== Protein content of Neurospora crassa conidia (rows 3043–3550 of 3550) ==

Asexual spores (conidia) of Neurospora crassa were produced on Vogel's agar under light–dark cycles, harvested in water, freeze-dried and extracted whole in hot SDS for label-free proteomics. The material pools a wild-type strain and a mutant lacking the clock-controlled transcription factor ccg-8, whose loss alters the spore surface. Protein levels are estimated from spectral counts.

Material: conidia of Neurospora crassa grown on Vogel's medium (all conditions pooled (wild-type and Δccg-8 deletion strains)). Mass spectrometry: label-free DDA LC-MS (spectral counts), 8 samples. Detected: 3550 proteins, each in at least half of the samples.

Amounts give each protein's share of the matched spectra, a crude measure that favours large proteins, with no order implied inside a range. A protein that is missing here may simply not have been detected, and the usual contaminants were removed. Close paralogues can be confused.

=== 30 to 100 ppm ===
symbol,accession,name
B8G12.220,Q871C5,Extracellular metalloprotease NCU07200
bdp-1,Q7S8S6,Bromodomain protein-1
cog-6,Q7S4D8,Conserved oligomeric Golgi complex subunit 6
cox-1,P03945,Cytochrome c oxidase subunit 1
cpr-1,Q7S3X7,Cysteine protease 1
csn-7a,Q7SGS1,COP9 signalosome complex subunit 7a
ero-1,Q7SEY9,Endoplasmic reticulum oxidoreductin-1
gla-2,V5IP80,alpha-glucosidase
hir-1,Q7RZI0,Protein hir-1
hsf-1,Q7SBY0,Heat-shock transcription factor-1
hsf-2,Q7RV23,HSF-type DNA-binding domain-containing protein
img2,Q7S518,Large ribosomal subunit protein mL49
loc-1,Q9HEG2,60S ribosomal subunit assembly/export protein loc-1
med-8,Q7SGQ0,Mediator of RNA polymerase II transcription subunit 8
msp-40,Q7SBU7,Pre-mRNA-splicing factor spp2
NCU00078,Q7RX72,TMEM205-like domain-containing protein
NCU00115,Q7RYL3,rRNA-processing protein FCF2
NCU00333,U9W8J7,ADP-ribosylation factor family protein
NCU00404,Q7RYQ6,RNA processing factor 1
NCU00527,Q7SDL7,Mitochondrial genome maintenance protein Mgr2
NCU00556,Q7SF93,RNA binding protein
NCU00671,Q7SHY2,Beige/BEACH domain-containing protein
NCU00771,Q7SFV8,UBX domain-containing protein 7
NCU01081,Q1K891,F-box domain-containing protein
NCU01114,Q1K770,Alpha N-terminal protein methyltransferase 1
NCU01199,Q7S7Z7,SNARE domain-containing protein
NCU01256,Q1K6R6,Glutamine amidotransferase
NCU01571,Q1K4W9,Geranylgeranyl transferase type-2 subunit alpha
NCU01741,Q1K5S1,SNARE complex subunit
NCU01782,Q7RYJ8,Ras guanyl-nucleotide exchange factor RasGEF
NCU01806,Q1K542,Ribosomal RNA-processing protein 42
NCU01907,Q7SH99,Syntaxin 5
NCU02232,Q7S4G2,DNA primase
NCU02390,Q7S4P4,Uncharacterized protein
NCU02434,Q7S3Y7,Protein SQS1
NCU02938,Q7SHG6,Uncharacterized protein
NCU02970,Q1K950,Prefoldin subunit 1
NCU02977,F5HFU8,DUF887 domain-containing protein
NCU03033,Q7SGY4,Transcriptional activator HAP2
NCU03191,Q7SGX8,Rab proteins geranylgeranyltransferase
NCU03232,Q7SGT8,RNA binding protein Pym
NCU03495,Q1K4P5,Protein phosphatase 2c
NCU03889,Q7RZD8,SNARE
NCU03921,Q1K5Z4,Mitochondrial chaperone bcs1
NCU04111,Q1K7N5,Phosphoesterase
NCU04461,Q7RYE6,Transmembrane domain-containing protein
NCU04604,Q1K6B6,Peroxin/Ferlin domain-containing protein
NCU04800,Q7S6N5,HECT-type E3 ubiquitin transferase
NCU05147,Q1K595,Uncharacterized protein
NCU05219,V5IN38,Uncharacterized protein
NCU05338,Q1K8J3,Uncharacterized protein
NCU05846,Q7S5J7,DUF1479-domain-containing protein
NCU05902,Q7S403,Vacuolar assembly protein
NCU06032,Q7S4F3,Long-chain fatty acid transporter
NCU06048,V5IMG5,40S ribosomal protein S30
NCU06256,Q7SB57,Phosphoglycerate mutase
NCU06369,Q7S9T7,Oxidoreductase
NCU06430,Q7RYY5,Capsule-associated protein CAP1
NCU06435,U9W2R8,VPS9 domain-containing protein
NCU06518,Q7S875,NADH-cytochrome b5 reductase
NCU06677,Q7S7J6,Signal peptidase subunit 3
NCU06762,Q1K8S8,"Alpha-1,6-mannosyltransferase subunit"
NCU06788,F5HH33,Chromatin modification-related protein EAF3
NCU06998,Q7SAF2,Scavenger mRNA decapping enzyme
NCU07071,Q7S6F2,Cell differentiation protein rcd1
NCU07259,Q7S956,GPI-anchor transamidase
NCU07379,V5IQW8,BZIP-type transcription factor
NCU07400,Q7S1L4,CAP-Gly domain-containing protein
NCU07449,Q7SF06,Uncharacterized protein
NCU07782,V5IKY3,Thioesterase/thiol ester dehydrase-isomerase
NCU07907,Q7SA10,Protein HRI1
NCU08076,Q7SGK8,TPR domain-containing protein
NCU08874,Q7S793,Trafficking protein particle complex subunit
NCU08927,Q1K6J1,Sphingolipid delta(4)-desaturase
NCU09063,Q7S1T6,Nuclear condensin complex subunit Smc4
NCU09233,Q7SCU7,FAD synthase
NCU09643,Q7S279,Phosphatidate cytidylyltransferase
NCU09736,Q7SEI9,Cryptic loci regulator 2 N-terminal domain-containing protein
NCU09900,Q7S1Z9,VPS37 C-terminal domain-containing protein
NCU10622,A7UX77,Uncharacterized protein
NCU11000,V5IKG1,Hpc2-related domain-containing protein
NCU11040,A7UWQ6,DUF92 domain-containing protein
NCU11325,A7UWT6,Alcohol dehydrogenase
NCU11415,A7UXE0,Phosphoinositide phospholipase C
NCU12058,V5IL80,Oxidoreductase
ndh-1,P08774,NADH-ubiquinone oxidoreductase chain 1
ndh-6,P0CY45,NADH-ubiquinone oxidoreductase chain 6
nit-8,Q7SEW2,Molybdopterin synthase catalytic subunit
nrc-1,Q7RVY6,MAPKK kinase
pex2,Q7SEZ3,Peroxisomal biogenesis factor 2
pex26,Q7RZL8,Peroxin-26 Pex26-Penicillium chrysogenum
rbg-52,Q7SGE1,Ribosome biogenesis protein nsa2
rgt-1,Q7SDM8,tRNA(His) guanylyltransferase
rrd-2,Q7SEF9,Serine/threonine-protein phosphatase 2A activator 2
rsm19,Q1K8V2,Small ribosomal subunit protein uS19m
so,Q7SDK1,Fso1
stk-28,Q7RVT8,Protein kinase domain-containing protein
upl-1,Q7S304,E3 ubiquitin-protein ligase bre1

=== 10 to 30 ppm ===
gene name,accession,protein name
ada-3,Q7SHK8,ADA-3
al-2,P37295,Bifunctional lycopene cyclase/phytoene synthase
aod-1,Q01355,"Alternative oxidase, mitochondrial"
aod-3,Q7S371,Alternative oxidase
ard-1,Q7SI09,L-arabinitol 4-dehydrogenase
asd-4,Q9HEV5,GATA type zinc finger protein asd-4
atp-6,P37212,ATP synthase subunit a
cfd1,Q8X0F1,Cytosolic Fe-S cluster assembly factor cfd1
chol-1,Q7SAJ6,Phosphatidylethanolamine N-methyltransferase
chs-5,Q7RVP6,chitin synthase
coq-4,Q7SEQ9,"Ubiquinone biosynthesis protein coq-4, mitochondrial"
cr-1,Q01631,Adenylate cyclase
cwc-21,Q7RYH7,Pre-mRNA-splicing factor cwc-21
cwc-24,Q7SDY3,Pre-mRNA-splicing factor cwc-24
cwc-26,Q7RWR8,Pre-mRNA-splicing factor cwc-26
dbp-4,Q7RZ35,ATP-dependent RNA helicase dbp-4
dbp-8,Q7RYZ7,ATP-dependent RNA helicase dbp-8
dmm-1,Q1K4Y2,JmjC domain-containing protein
do,Q7S0A7,"1,3-beta-glucan synthase"
EFM6,V5ILY6,Protein-lysine N-methyltransferase EFM6
elp3,Q1K825,Elongator complex protein 3
erg-3,P38670,Delta(14)-sterol reductase
esa-1,Q7S9B6,Histone acetyltransferase esa-1
esf-2,Q7S8W7,Pre-rRNA-processing protein esf-2
fwd-1,Q7RWG8,F-box/WD-40 domain-containing protein 1
gh47-6,V5IMQ2,"alpha-1,2-Mannosidase"
gh76-3,Q7S4K4,"Mannan endo-1,6-alpha-mannosidase"
gh76-7,Q1K7A8,"Mannan endo-1,6-alpha-mannosidase"
gna-2,Q05424,Guanine nucleotide-binding protein alpha-2 subunit
gpi-11,Q871U9,Glycosylphosphatidylinositol anchor biosynthesis protein 11
img1,Q7RYW8,Large ribosomal subunit protein bL19m
kpr-1,Q96U60,Probable kinetochore protein ndc80
kpr-3,Q7S8M2,Probable kinetochore protein spc24
lcm-2,Q9P3K9,tRNA wybutosine-synthesizing protein 4
mcd-4,Q7SAP1,GPI ethanolamine phosphate transferase 1
MCM7,Q7SD07,DNA replication licensing factor MCM7
mrd-1,Q7SG09,Multiple RNA-binding domain-containing protein 1
mrp2,Q7SF85,Small ribosomal subunit protein uS14m
mrpl32,Q1K4P1,Large ribosomal subunit protein bL32m
msh-2,O13396,DNA mismatch repair protein msh-2
mus-43,Q7SCF3,DNA repair protein rad14
myo2,Q7SF97,Myosin type-2 heavy chain 2
NCS2,U9W2Q7,Cytoplasmic tRNA 2-thiolation protein 2
NCU00025,Q7RY80,Integral membrane protein
NCU00060,U9W355,WW domain-containing protein
NCU00091,U9W4T4,Uncharacterized protein
NCU00111,Q7RYL7,Uncharacterized protein
NCU00129,Q7RWW3,AMP-binding domain-containing protein
NCU00135,U9W8C3,Phosphatidyl synthase
NCU00193,Q7RX94,Mannosyltransferase
NCU00196,U9W393,Rho GTPase activator
NCU00215,U9W359,N-acetylglucosamine-induced protein 1
NCU00218,Q7RXK9,ADP-ribosylation factor family protein
NCU00219,Q7RXK8,DUF4045 domain-containing protein
NCU00264,Q7RZU9,Bola-like protein
NCU00280,Q7RZT4,Conserved oligomeric Golgi complex subunit 1
NCU00303,Q7RZR1,Smr domain-containing protein
NCU00305,Q7RZQ9,Short chain dehydrogenase
NCU00320,U9W385,ubiquitinyl hydrolase 1
NCU00376,U9W3F0,GTP-binding protein
NCU00409,U9W8M3,prephenate dehydratase
NCU00411,Q7RYQ0,DUF1770-domain-containing protein
NCU00419,Q7RYP4,DNA-directed RNA polymerase I and III polypeptide
NCU00426,Q7RXT3,Metallo-beta-lactamase domain-containing protein
NCU00492,Q7RWT6,Uncharacterized protein
NCU00495,Q7RWT3,SipA3
NCU00501,Q7SE72,Nucleolar complex protein 4
NCU00521,Q7SCL6,Uncharacterized protein
NCU00550,V5IR63,Putative zinc-finger domain-containing protein
NCU00580,Q7SI70,palmitoyl-CoA hydrolase
NCU00604,Q7SI47,RNA 3'-terminal phosphate cyclase domain-containing protein
NCU00611,Q7SI40,DNA/RNA-binding domain-containing protein
NCU00621,Q7SI31,TORC1 growth control complex subunit Kog1
NCU00622,Q7SI30,Cell polarity protein
NCU00681,Q7SHX2,GTPase activating protein
NCU00727,Q7SEF1,DNA-directed RNA polymerase III subunit RPC6
NCU00757,Q7SDR6,Secreted protein
NCU00794,Q7SFT7,Ribosome biogenesis protein Rsa4
NCU00802,Q7SCU0,Uncharacterized protein
NCU00818,Q7SEB6,PLC-like phosphodiesterase
NCU00877,Q7SFF4,Uncharacterized protein
NCU00893,Q7SFD9,Folylpolyglutamate synthase
NCU00920,Q7SFC7,isoleucine--tRNA ligase
NCU00974,V5IRN9,Glutaredoxin
NCU01061,Q1K8A6,Dienelactone hydrolase
NCU01088,Q1K885,Uncharacterized protein
NCU01089,V5IP21,Flavin-containing amine oxidasedehydrogenase
NCU01099,Q1K878,GTP-binding protein
NCU01119,Q1K768,Terpene cyclase/mutase family member
NCU01150,Q1K754,UBA domain-containing protein 3
NCU01193,Q1K844,Cholesterol oxidase
NCU01279,Q7S7G3,ER membrane protein
NCU01296,V5ILM9,Derlin
NCU01307,Q1K7V9,Uncharacterized protein
NCU01361,Q7RUD6,Sec39 domain-containing protein
NCU01374,Q1K708,Copper homeostasis protein cutC homolog
NCU01420,Q1K6M0,Dienelactone hydrolase domain-containing protein
NCU01430,Q7RWH8,DUF2264 domain-containing protein
NCU01447,Q1K4R2,Transcription elongation factor 1 homolog
NCU01502,Q1K5K9,Small nucleolar ribonucleoprotein complex subunit
NCU01514,Q1K5K2,Mitochondrial dicarboxylate carrier
NCU01534,V5INE5,INO80 complex subunit B-like conserved region domain-containing protein
NCU01539,F5HBK9,Vacuolar morphogenesis protein AvaB
NCU01644,Q1K4Z6,Intracellular protein transporter UsoA
NCU01664,F5HCS7,DUF974 domain-containing protein
NCU01725,Q1K4T6,CMP/dCMP-type deaminase domain-containing protein
NCU01746,Q1K5R8,Sister chromatid cohesion protein Ctf8
NCU01762,V5IQ18,ribonuclease III
NCU01763,F5HB43,ACB domain-containing protein
NCU01784,V5IR27,Pseudouridylate synthase 3
NCU01813,Q7RXF1,High affinity glucose transporter
NCU01826,Q1K581,DUF250 domain membrane protein
NCU01828,Q7RXN1,Non-classical export protein 1
NCU01829,F5HE32,Uncharacterized protein
NCU01844,Q1K568,DUF1168-domain-containing protein
NCU01893,Q7SHB3,Uncharacterized protein
NCU01928,Q7SDP5,UBX domain-containing protein
NCU01993,Q7SFN8,Ethanolaminephosphotransferase
NCU02000,Q7SFN1,Splicing factor subunit
NCU02002,Q7SFM9,Uncharacterized protein
NCU02036,Q1K916,tRNA-splicing endonuclease
NCU02098,Q7SDB2,G/U mismatch-specific DNA glycosylase
NCU02151,Q7SER5,WD repeat containing protein 23
NCU02228,Q7S4G5,Geranylgeranyl transferase type I beta subunit
NCU02231,Q7S4G3,tRNA (guanine(9)-N1)-methyltransferase
NCU02299,Q7S571,NADP-dependent leukotriene B4 12-hydroxydehydrogenase
NCU02321,Q7S3W6,Uncharacterized protein
NCU02367,Q7S4V9,Swiss Army Knife RNA repair protein HAD domain-containing protein
NCU02368,Q7S4V8,Rhomboid protein 2
NCU02375,Q7S4V2,ubiquitinyl hydrolase 1
NCU02388,V5IL10,WD40 repeat-like protein
NCU02409,V5IKL0,Vacuolar protein 14 C-terminal Fig4-binding domain-containing protein
NCU02418,Q7S4E1,SPIN90/Ldb17 leucine-rich domain-containing protein
NCU02507,Q7SHV4,Mitochondrial pyruvate carrier
NCU02543,Q7SHS1,Aspartate aminotransferase
NCU02553,Q7SHR2,DUF3752 domain-containing protein
NCU02577,Q7SHP0,Uncharacterized protein
NCU02586,Q7SHN2,ENTH domain-containing protein
NCU02606,V5IRH4,DUF7624 domain-containing protein
NCU02674,Q7SH55,Pentatricopeptide repeat protein
NCU02728,Q7SGC1,RNA helicase
NCU02748,V5IRI9,rRNA-processing protein utp23
NCU02784,Q7SD78,Nascent polypeptide-associated complex subunit alpha-like UBA domain-containing protein
NCU02957,V5IRG9,BHLH domain-containing protein
NCU02961,Q7SH08,Exonuclease
NCU02968,Q1K951,TATA element modulatory factor 1 TATA binding domain-containing protein
NCU03024,Q7SGZ2,GARP complex subunit Vps53
NCU03078,Q7SDT2,Uncharacterized protein
NCU03133,Q7SDV7,U3 small nucleolar RNA-associated protein 11
NCU03199,Q7SGX0,ATP synthase subunit H
NCU03215,Q7SGV4,Glycosyl hydrolase
NCU03219,V5IPW5,Kex2
NCU03312,Q7SEN2,CorA family metal ion transporter
NCU03381,F5HDG6,Phosphatidate cytidylyltransferase
NCU03410,Q1K5F3,DUF2470 domain-containing protein
NCU03445,Q1K5A8,Prolyl 4-hydroxylase
NCU03501,Q1K4N7,von Willebrand factor
NCU03546,Q1K5C9,Kinase
NCU03549,Q1K4L9,Peroxin 22-like protein
NCU03566,V5IPN7,Short chain dehydrogenase/reductase
NCU03602,Q1K7S1,PLC-like phosphodiesterase
NCU03622,Q1K7R1,UBA/TS-N domain-containing protein
NCU03633,Q1K7Q1,Mevalonate kinase
NCU03651,V5IL35,NADP-dependent malic enzyme
NCU03692,Q1K802,Methyltransferase
NCU03708,Q1K7Z0,Nicotinamide N-methyltransferase
NCU03714,Q1K7Y6,Thioredoxin
NCU03726,Q1K7Y0,Uncharacterized protein
NCU03760,Q1K7B5,N-acetyltransferase domain-containing protein
NCU03782,V5IL63,DNA-directed RNA polymerase II subunit RPB11
NCU03783,Q1K7A0,Transmembrane domain transporter
NCU03839,Q7S742,APF1
NCU03854,Q7RW80,D-aminoacyl-tRNA deacylase
NCU03883,Q7RXG7,Vacuolar transporter chaperone 1
NCU03909,F5HDH6,Transcription initiation factor IIE subunit beta
NCU03937,Q7RZC0,Intermediate filament protein
NCU03956,Q7RZB2,Plus3 domain-containing protein
NCU04032,Q7RZI3,U1-type domain-containing protein
NCU04040,Q7RZH5,Putative tRNA (cytidine(32)/guanosine(34)-2'-O)-methyltransferase
NCU04118,Q1K7N1,Aspartokinase
NCU04150,Q7S7U0,Protein MAK16
NCU04151,Q1K7K8,Mso1 N-terminal domain-containing protein
NCU04161,Q1K7K1,Multidrug resistance-associated protein 5
NCU04249,Q1K7J1,Uncharacterized protein
NCU04261,Q1K7I5,MYND-type domain-containing protein
NCU04268,Q1K7I0,Uncharacterized protein
NCU04325,Q1K715,Mediator of RNA polymerase II transcription subunit 1
NCU04347,V5IMQ4,"Pyruvate formate lyase activating enzyme, variant"
NCU04355,Q7RW65,Phosphatidylinositol 4-kinase
NCU04373,Q7RWQ7,Basic proline-rich protein
NCU04455,Q7RWB1,H/ACA ribonucleoprotein complex non-core subunit NAF1
NCU04472,V5INJ9,DEAD/DEAH box helicase
NCU04502,Q7RYA5,Uncharacterized protein
NCU04549,Q7RWE2,"Cytochrome c oxidase assembly protein COX20, mitochondrial"
NCU04597,Q1K6C2,Repressor of RNA polymerase III transcription MAF1
NCU04620,Q1K642,Uncharacterized protein
NCU04675,Q1K6F0,Uncharacterized protein
NCU04724,Q7S6I0,VHS domain-containing protein
NCU04725,Q7S6H9,N-acetylglucosamine-6-phosphate deacetylase
NCU04726,Q7S6H8,Beta-N-acetylglucosaminidase
NCU04750,Q7S6A3,Uncharacterized protein
NCU04761,Q7S692,Beta-lactamase-type transpeptidase fold domain containing protein
NCU04770,Q7RVB4,TATA-binding protein
NCU04776,Q7S633,RNA helicase HEL117
NCU04817,Q7S6L8,Electron transfer protein 1
NCU04884,Q7S082,Alpha/beta hydrolase fold protein
NCU04949,Q7S3R8,Uncharacterized protein
NCU05064,Q7RXC0,C2H2 transcription factor
NCU05117,Q1K5M2,DUF1716 domain-containing protein
NCU05130,Q7RYF1,DUF7924 domain-containing protein
NCU05163,Q7S8H0,Uncharacterized protein
NCU05199,V5IMV3,J domain-containing protein
NCU05232,Q7S8H6,AP complex subunit beta
NCU05266,Q7S859,KH domain-containing protein
NCU05272,Q7S8L1,TBC domain-containing protein
NCU05360,Q1K8L3,Calcium permease
NCU05364,Q1K8L1,Tyrosine-protein phosphatase non-receptor type 6
NCU05404,Q1K8R8,Endoglucanase
NCU05493,Q7S6U6,WD40 repeat-like protein
NCU05514,Q7S6S5,Protein YIP
NCU05574,V5IKN6,N-acetyltransferase domain-containing protein
NCU05582,Q7S6Y1,Ubiquitin fusion degradation protein
NCU05693,Q7SBP5,Interferon-induced GTP-binding protein Mx2
NCU05706,Q7SBN2,Glutathione S-transferase
NCU05764,Q7S4Q9,Methyltransferase domain-containing protein
NCU05796,V5IL70,"Trafficking protein particle complex subunit 3, variant"
NCU05809,Q7S5N4,Transcription initiation factor TFIID subunit 8
NCU05865,Q7S543,Uncharacterized protein
NCU05988,V5IKT8,Uncharacterized protein
NCU06103,Q7S5I4,"Translation initiation factor IF-2, mitochondrial"
NCU06122,Q7S5G6,GTPase activating protein Sar1
NCU06194,Q7SBH9,MBOAT family protein
NCU06282,V5IQ75,Uncharacterized protein
NCU06310,Q7SAC1,Exopolyphosphatase
NCU06315,V5IMA3,Kinase
NCU06340,Q7S9W6,TPR repeat protein
NCU06349,Q7S9V7,Acid phosphatase
NCU06367,Q7S9T9,Protein YIP
NCU06409,Q7RWE9,Ribosome biogenesis protein Kri1
NCU06438,Q7RYX9,DNA 3'-5' helicase
NCU06468,Q7RYV1,Midasin
NCU06470,Q7RYU9,CID domain-containing protein
NCU06489,Q7RYI5,WD repeat protein
NCU06490,Q7RYI4,Phytanoyl-CoA dioxygenase
NCU06500,Q7RYH5,Cell division control protein 25
NCU06651,Q1K6M9,AN1-type zinc finger protein
NCU06653,Q7S7A8,DUF952 domain-containing protein
NCU06688,Q1K747,F-box domain-containing protein
NCU06694,Q1K743,Elongation of fatty acids protein
NCU06710,Q1K6Y1,ClpTM1 domain-containing protein
NCU06742,Q1K8U1,Uncharacterized protein
NCU06832,V5INE7,"Kinesin, variant"
NCU06870,Q7S0A8,Serine palmitoyl CoA transferase subunit LcbA
NCU06894,Q7S3F9,C3H1-type domain-containing protein
NCU06908,Q7S3E5,MYND-type domain-containing protein
NCU06932,Q7S0D2,F-box domain-containing protein
NCU06941,Q7S0H5,Prefoldin subunit 6
NCU06948,Q7S0X6,Efhand domain-containing protein
NCU07013,Q7S8D3,RNA polymerase II subunit B1 CTD phosphatase RPAP2 homolog
NCU07142,V5IL86,Uncharacterized protein
NCU07330,Q7SA33,Transmembrane 9 superfamily member
NCU07360,Q7S0P9,DnaJ domain-containing protein
NCU07385,Q7S2H7,Uncharacterized protein
NCU07393,Q7S1M1,rRNA maturation protein
NCU07401,V5IPU3,DUF202 domain-containing protein
NCU07430,Q7SF22,MADS box protein
NCU07438,Q7SF15,WASP-like protein las17p
NCU07442,Q7SF12,Aldehyde dehydrogenase
NCU07509,Q7SG33,Geranylgeranyl transferase type-2 subunit beta
NCU07527,Q7S320,Heterokaryon incompatibility domain-containing protein
NCU07546,Q7RVS1,Multidrug resistance protein MDR
NCU07551,Q7S2Z8,U3 snoRNA associated
NCU07742,Q7S0V0,Poly(P)/ATP NAD kinase
NCU07767,Q1K649,NB-ARC domain-containing protein
NCU07783,Q7S256,NADH-ubiquinone oxidoreductase complex 1/LYR family protein
NCU07843,Q7SBW5,Vacuolar-sorting protein SNF8
NCU07844,Q7SBW4,AAR2 domain-containing protein
NCU07871,Q7SBT8,Pentatricopeptide repeat protein
NCU07884,Q7SB09,Mitochondrial oxaloacetate transporter
NCU07888,Q7SB06,DUF4112 domain-containing protein
NCU07901,Q7SA16,DUF1446-domain-containing protein
NCU07919,Q7S9Z9,catechol O-methyltransferase
NCU07939,Q7S9X9,Syntaxin
NCU07943,Q7S9X5,DUF218 domain-containing protein
NCU07952,Q7S932,C2H2 type zinc finger domain-containing protein
NCU07962,Q7S923,CFEM domain-containing protein
NCU07975,Q7SAR3,DNA repair and recombination protein RAD5B
NCU07997,Q7SAP3,Uncharacterized protein
NCU07998,Q7SAP2,DNA polymerase delta subunit 3
NCU08000,Q7SAP0,Cutinase transcription factor 1 alpha
NCU08007,V5INP2,"PfkB family carbohydrate kinase, variant"
NCU08138,Q7S3Z2,Holocytochrome c-type synthase
NCU08156,Q7S4J4,AB hydrolase-1 domain-containing protein
NCU08163,V5IKP1,DUF1742-domain-containing protein
NCU08315,Q7SA73,Monooxygenase
NCU08326,Q7SA63,Mitochondrial thiamine pyrophosphate carrier 1
NCU08358,Q7SGQ7,Uncharacterized protein
NCU08368,Q7SGP7,Ribonuclease P complex subunit Pop2
NCU08476,F5HGU3,Chromosome transmission fidelity protein 4
NCU08621,Q7SFJ8,Uncharacterized protein
NCU08664,Q7S8N9,Tetratricopeptide repeat protein 1
NCU08708,F5HBF0,Armadillo-like helical domain-containing protein
NCU08770,Q1K4U9,Histone chaperone domain-containing protein
NCU08878,Q7S789,TEM1
NCU08892,Q1K6A0,Conserved oligomeric Golgi complex subunit 2
NCU08900,Q1K693,FMN binding oxidoreductase
NCU08928,Q1K6T1,RNA helicase
NCU08967,Q7S7E7,Arrestin domain-containing protein
NCU08968,Q7S7E6,rRNA adenine N(6)-methyltransferase
NCU08985,Q7S2Y4,Very-long-chain (3R)-3-hydroxyacyl-CoA dehydratase
NCU09017,Q7S0R6,Uncharacterized protein
NCU09048,Q7S1V1,RRM domain-containing protein
NCU09079,V5IPY0,Meiotically up-regulated 72 protein
NCU09095,Q7SFQ5,Roadblock/LAMTOR2 domain-containing protein
NCU09101,Q7SFP9,Acetyl-coenzyme A transporter 1
NCU09108,V5IPM0,DUF2406 domain-containing protein
NCU09130,Q7S2L8,Transcriptional regulatory protein DEP1
NCU09219,Q7S3A1,Dopey domain-containing protein
NCU09302,Q7S1H9,DNA damage-binding protein cmr1
NCU09304,Q7S1H7,"Glutamate-1-semialdehyde 2,1-aminomutase"
NCU09312,Q1K901,"ditrans,polycis-polyprenyl diphosphate synthase [(2E,6E)-farnesyldiphosphate specific]"
NCU09313,Q7SD81,Exocyst complex component Sec10
NCU09365,Q7SCR8,YTH domain-containing protein
NCU09386,Q7SCV8,Magnesium transporter
NCU09388,Q7SCV6,Zinc finger PHD-type domain-containing protein
NCU09466,Q7SC14,Potassium channel tetramerisation-type BTB domain-containing protein
NCU09488,Q7SBZ5,Protein SDA1
NCU09496,Q7S009,C2H2 transcription factor
NCU09532,Q7RZZ0,L-threo-3-deoxy-hexulosonate aldolase
NCU09540,Q7S2C1,Methyltransferase domain-containing protein
NCU09542,Q7S2B9,Impact family protein
NCU09581,Q7S4L9,SET domain-containing protein
NCU09621,Q1K8M4,Guanine deaminase
NCU09658,Q7S265,Uncharacterized protein
NCU09685,Q1K6J5,DUF1772-domain-containing protein
NCU09690,Q1K6K0,AB hydrolase-1 domain-containing protein
NCU09706,Q7S2S0,DNA ligase
NCU09714,Q7S2R2,Hypervirulence associated protein TUDOR domain-containing protein
NCU09727,Q7SEJ6,NADPH-dependent FMN/FAD containing oxidoreductase
NCU09734,Q7SEJ1,Uncharacterized protein
NCU09755,Q7S0W2,Tetraspanin Tsp3
NCU09777,Q7S185,UPF0075 domain-containing protein
NCU09784,Q7S5T7,Uncharacterized protein
NCU09869,V5ILH3,"Exocyst complex component Sec3, variant"
NCU09871,Q7S5W4,Centrin 3
NCU09879,Q7S235,Nineteen complex-related protein 2-domain-containing protein
NCU09881,Q7S233,WW domain-containing protein
NCU09888,Q7S226,Glycosyltransferase family 34 protein
NCU09901,Q7S0E6,RRM domain-containing protein
NCU09996,Q7S057,Centromere protein H C-terminal domain-containing protein
NCU10028,Q7S0F0,Bax Inhibitor family protein
NCU10062,Q7S050,WKF domain-containing protein
NCU10143,A7UWZ1,Cation-transporting ATPase
NCU10270,A7UWK1,E3 ubiquitin-protein ligase CHIP
NCU10430,A7UWW0,SNF7 family protein
NCU10789,Q7SHP6,Ubiquitin-protein ligase Sel1/Ubx2
NCU11046,V5IL74,Heme haloperoxidase family profile domain-containing protein
NCU11085,A7UW60,Trafficking protein particle complex subunit
NCU11197,A7UVY1,DNA-directed RNA polymerase subunit
NCU11234,A7UW46,Threonylcarbamoyl-AMP synthase
NCU11252,A7UW89,Cyclin Pch1
NCU12100,V5IN53,CHCH domain-containing protein
NCU12112,V5ILK9,"rRNA methyltransferase 2, mitochondrial"
NCU12151,V5IMC9,DUF423-domain-containing protein
NCU16329,V5IQH8,CHCH domain-containing protein
NCU16378,V5IPD5,"Cx9C motif-containing protein 4, mitochondrial"
NCU16448,V5IQJ4,Uncharacterized protein
NCU16560,V5IPG1,PUM-HD domain-containing protein
NCU16656,U9W4T9,ARM repeat-containing protein
NCU16770,V5IPY1,EamA domain-containing protein
NCU16779,V5IMD8,Ribosome biogenesis protein Urb1
NCU16901,V5IN50,Asl1-like glycosyl hydrolase catalytic domain-containing protein
NCU16972,V5IM67,Uncharacterized protein
ndh-5,P05510,NADH-ubiquinone oxidoreductase chain 5
nop-12,Q7S2L7,Nucleolar protein 12
nst-2,Q7SCL4,NAD-dependent protein deacetylase
nte1,Q7S8J1,Lysophospholipase nte1
nuo20.1,Q7S0L7,NADH:ubiquinone oxidoreductase 20.1kD subunit
paa-7,Q7SAB7,mRNA cleavage and polyadenylation factor clp1
palc-1,Q7SEM8,pH-response regulator protein palC
par-2,Q7SDP4,PAN2-PAN3 deadenylation complex subunit pan3
pbd-1,Q7S4X1,RSC complex subunit
pex16,Q7SD18,Peroxisomal membrane protein PEX16
pex33,Q7RY61,Peroxisomal membrane protein PEX14
pht-1,Q7S9V5,Phytase A
pmg,Q1K4N1,Amino acid permease NAAP1
pmr-1,Q1K905,Calcium-transporting ATPase
pns-1,Q870V7,Protein PNS1
pod-4,Q7SG00,Kelch domain-containing protein-containing protein
pp2A,Q1K8E8,Serine/threonine-protein phosphatase
rgf3,V5IQ08,Rho guanyl nucleotide exchange factor
ric8,Q7SD74,RIC8
ro-3,Q01397,"Dynactin, 150 kDa isoform"
rrm-9,Q7SFQ6,Pre-rRNA-processing protein ipi1
sah-3,Q7S313,SAH-3
sec5,Q7S9K7,Exocyst complex component SEC5
snr-6,A7UXE4,U6 snRNA-associated Sm-like protein LSm6
stk-27,Q7RVU8,Ubiquinone biosynthesis protein
stk-38,Q7SBC1,non-specific serine/threonine protein kinase
stk-4,Q7RZD3,Serine/threonine-protein kinase ste20
stk-40,Q7SBQ8,non-specific serine/threonine protein kinase
stk-57,V5IM78,non-specific serine/threonine protein kinase
tkl-1,Q7S5N5,Serine/threonine protein kinase
tob37,Q7SFC4,Topogenesis of outer membrane beta barrel protein 37
tvp-18,Q7S693,Golgi apparatus membrane protein tvp-18
ty-1,Q7RXY9,Mapkkk cascade protein kinase regulator ste50
usb1,Q7SEZ0,U6 snRNA phosphodiesterase 1
utp25,Q9P749,U3 small nucleolar RNA-associated protein 25
vma-3,P31413,V-type proton ATPase subunit c
yth-1,Q7SGR2,mRNA 3'-end-processing protein yth-1